== Equus caballus CBFB, Core-binding factor subunit beta [A0A9L0TSZ6] ==

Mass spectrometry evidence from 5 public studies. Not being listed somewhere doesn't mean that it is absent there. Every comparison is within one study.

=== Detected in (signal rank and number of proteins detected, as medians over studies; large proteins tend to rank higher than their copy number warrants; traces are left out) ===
- endometrium; #660 of 2000 (1 study)
- superficial digital flexor tendon; #1100 of 4600 (1 study)
- deep digital flexor tendon; #1500 of 3900 (1 study)
- articular cartilage; #1400 of 3000 (1 study)
- common digital extensor tendon; #1800 of 3800 (1 study)
- myofibroblasts; #1900 of 3200 (1 study)
- left ventricle; #1800 of 2700 (1 study)

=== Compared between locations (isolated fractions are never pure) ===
- Equus caballus | superficial digital flexor tendon vs common digital extensor tendon | 1.7× higher (n=19)